== YOD1 – Ubiquitin thioesterase OTU1 in Sus scrofa [F1RTR7] ==

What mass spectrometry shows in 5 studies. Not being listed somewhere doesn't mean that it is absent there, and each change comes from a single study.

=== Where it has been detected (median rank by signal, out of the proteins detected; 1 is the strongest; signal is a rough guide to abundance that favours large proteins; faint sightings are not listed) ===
• sperm: rank 780 of 1700 (1 study)
• sperm: rank 830 of 1800 (1 study)
• lung: rank 2300 of 6100 (1 study)
• lung: rank 3100 of 4600 (1 study)
• endometrium: rank 3400 of 5100 (1 study)